== Tubulin alpha-1B chain (TUBA1B), Sus scrofa ==

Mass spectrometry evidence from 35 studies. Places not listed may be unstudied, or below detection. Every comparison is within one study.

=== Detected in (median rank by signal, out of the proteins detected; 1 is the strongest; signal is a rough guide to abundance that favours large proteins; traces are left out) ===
  caudate nucleus: #2 of 5100 (1 study)
  cerebral cortex: #2 of 4600 (1 study)
  pancreatic ductal organoids: #9 of 8300 (1 study)
  WSL cells: #8 of 3000 (1 study)
  endometrium: #16 of 5100 (1 study)
  jejunum (Sus scrofa domesticus with Porcine epidemic diarrhea virus): #8 of 1300 (1 study)
  granulosa cells: #13 of 3100 (1 study)
  jejunum: #9 of 1300 (1 study)
  adenohypophysis: #13 of 2600 (1 study)
  muscle satellite cells: #17 of 2700 (1 study)
  retina: #9 of 610 (3 studies, 5 to 11)
  lung upper lobe: #21 of 2900 (1 study)
  lung: #19 of 2400 (1 study)
  monocyte-derived macrophages (Sus scrofa with Suid alphaherpesvirus 1): #6 of 200 (1 study)
  lung lower lobe: #25 of 3200 (1 study)
  small intestine submucosa: #16 of 1300 (1 study)
  airway leukocytes: #23 of 2400 (1 study)
  WSL-R cells: #10 of 390 (1 study)
  kidney: #46 of 3300 (1 study)
  breast: #40 of 2200 (1 study)
  pancreas: #80 of 6500 (2 studies, 51 to 110)
  longissimus dorsi muscle: #75 of 5100 (1 study)
  vocal fold: #46 of 1600 (1 study)
  monocyte-derived macrophages: #21 of 270 (2 studies, 6 to 36)
  monocyte-derived macrophages (Sus scrofa with African swine fever virus): #36 of 420 (2 studies, 9 to 64)
  glomerulus: #79 of 1400 (1 study)
  heart left ventricle: #110 of 2400 (2 studies, 100 to 130)
  liver: #120 of 1900 (1 study)
  articular cartilage: #71 of 520 (1 study)
  heart: #170 of 1300 (2 studies, 70 to 260)
  left atrium: #360 of 5200 (1 study)
  right atrium: #410 of 5200 (1 study)
  right ventricle: #460 of 5000 (1 study)
  left ventricle: #500 of 5000 (1 study)
  liver: #370 of 1500 (1 study)
  biceps femoris muscle: #370 of 910 (1 study)
  skeletal muscle: #490 of 1400 (3 studies, 110 to 600)
  anterior pituitary cells: #4100 of 6400 (1 study)

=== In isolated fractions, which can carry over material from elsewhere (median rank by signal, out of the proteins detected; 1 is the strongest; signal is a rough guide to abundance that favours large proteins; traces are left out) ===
  oviductal fluid, extracellular vesicles: #2 of 180 (1 study)
  breast, decellularized extracellular matrix: #16 of 1300 (1 study)
  stomach, decellularized extracellular matrix: #20 of 310 (1 study)
  stomach, extracellular matrix: #30 of 560 (1 study)
  small intestine, decellularized extracellular matrix: #23 of 320 (1 study)
  liver, microsomes: #54 of 240 (1 study)
  seminal plasma, extracellular vesicles: #220 of 1500 (2 studies, 190 to 250)

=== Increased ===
  skeletal muscle of domestic pigs; DMD exon 52 deletion vs wild type, 4 months old: 1.8x (n=4)

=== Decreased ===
  longissimus dorsi muscle of large-body Lijiang pigs; 6 months vs 0 months old, large-body Lijiang pigs: 1.6x (n=3)